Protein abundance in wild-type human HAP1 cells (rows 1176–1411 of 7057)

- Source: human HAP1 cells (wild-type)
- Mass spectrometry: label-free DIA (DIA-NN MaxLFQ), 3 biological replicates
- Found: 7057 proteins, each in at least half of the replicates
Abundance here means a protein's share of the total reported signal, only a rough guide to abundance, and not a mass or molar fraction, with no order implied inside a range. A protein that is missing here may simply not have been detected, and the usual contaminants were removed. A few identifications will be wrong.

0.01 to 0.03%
- ABCB10
- ABCB7
- ABCD3
- ACAD9
- ACADM
- ACADSB
- ACAT2
- ACOT13
- ACTR1A
- ADH5
- AFG3L2
- ALDH3A2
- ANXA1
- ANXA6
- AQR
- ARF3/ARF1
- ARID1A
- ATG13
- ATP5MK
- ATP6AP1
- ATXN2L
- BRIX1
- BST2
- BYSL
- BZW2
- CAT
- CBR1
- CBX1
- CCDC86
- CD276
- CD2BP2
- CDC37
- CDCA8
- CDKAL1
- CHAF1B
- CHCHD2
- CHORDC1
- CKAP5
- CKM
- CLUH
- CMPK1
- CNDP2
- CNN2
- COPG1
- CORO1B
- CORO1C
- CPSF1
- CPSF4
- CSNK2A1
- CTBP2
- CYFIP1
- DARS2
- DBI
- DCAF13
- DCTPP1
- DDT
- DDX23
- DDX46
- DDX50
- DHX36
- DMXL1
- DNAJA2
- DNMT1
- DOLPP1
- EEF1E1
- EIF2S2
- EIF3J
- EIF3K
- EIF3M
- EIF5B
- ELOB
- EMC6
- ENDOG
- EPB41L2
- ERO1A
- EXOSC1
- EXOSC10
- FAM162A
- FKBP3
- FLOT1
- FRG1
- FTSJ3
- GDI1
- GLO1
- GLOD4
- GLRX3
- GNS
- GOT1
- GPS1
- GPX1
- GSTK1
- GTF3C5
- HADH
- HDGF
- HEXB
- HK2
- HLA-A
- HSDL2
- IMP4
- JUP
- KARS1
- KIF20A
- KIF22
- LAMB1
- LAMC1
- LARS2
- LRRC47
- LSG1
- LSM6
- LTA4H
- LUC7L3
- MDC1
- MPV17L2
- MRGBP
- MRPL13
- MRPL15
- MRPL21
- MRPL37
- MRPL38
- MRPL4
- MRPL41
- MRPL50
- MRPS25
- MRPS34
- MRPS7
- MTDH
- MYCBP2
- MYG1
- NDUFA6
- NDUFAF3
- NDUFAF4
- NDUFS2
- NDUFS5
- NEU1
- NIFK
- NIPSNAP2
- NKRF
- NOC3L
- NOL9
- NOP53
- NOP9
- NUP205
- NUP85
- OGT
- OPA1
- OSBPL8
- P3H1
- PAFAH1B1
- PALLD
- PCK2
- PELP1
- PIGS
- PLCH1
- POLR1D
- POLR1E
- POLR2E
- POLR2H
- PPIH
- PPP1CB
- PPP2R5C
- PPT2
- PRPS1
- PSMD13
- PSMD4
- PSMD6
- PSMD8
- PTMA
- PYGB
- RAB11B
- RAB8B
- RAD21
- RAVER1
- RBM17
- RBM28
- RCN1
- RFC2
- RMDN1
- RMDN3
- RPL39/RPL39P5
- RPS29
- RPUSD3
- RTRAF
- SAP130
- SCFD1
- SEC31A
- SEH1L
- SENP3
- SF3B4
- SLC25A1
- SLC39A14
- SMARCC1
- SMC2
- SMC4
- SMIM20
- SNRPB2
- SNX2
- SPCS1
- STX7
- SUGP2
- TECR
- THOC6
- TMED2
- TMEM205
- TMEM43
- TNPO3
- TRIP12
- TXNL1
- TXNRD1
- UBE2K
- UBE2M
- UBQLN4
- UFL1
- UGDH
- UGGT1
- USP36
- USP9X
- WBP11
- YWHAB
- YWHAH
- ZC3H13
- ZC3H15

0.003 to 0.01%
- ATP13A1
- ATP6AP2
- BAG6
- CUTA
- HDHD5
- MPG
- MSI1
- NUP43
- PFDN2
- RAB14
- SCML2
- SEPHS1
- SRP19
- UPF1
- WDR33